**Schizosaccharomyces pombe SPBC3H7.07c Probable phosphoserine phosphatase [O74382]**

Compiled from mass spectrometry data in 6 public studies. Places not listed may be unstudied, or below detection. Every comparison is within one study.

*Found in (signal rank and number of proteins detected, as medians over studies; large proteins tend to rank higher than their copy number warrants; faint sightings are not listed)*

cultured cells	#620 of 1800 (4 studies, 420 to 990)

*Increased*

phosphate starvation for 12 h vs phosphate-replete medium, in culture medium of Schizosaccharomyces pombe cells grown in defined synthetic medium for 12 h: 3.4-fold (n=3)

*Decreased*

thiamine (6 h, slp1 repression) vs 0 h, in fission yeast p41-nmt1:slp1 cells grown in EMM: 1.6-fold (n=4)
phosphate-free medium for 8 h vs before starvation, in Schizosaccharomyces pombe whole-cell lysates: 1.4-fold
phosphate-free medium for 12 h vs before starvation, in Schizosaccharomyces pombe whole-cell lysates: 1.6-fold
phosphate-free medium for 24 h vs before starvation, in Schizosaccharomyces pombe whole-cell lysates: 2.1-fold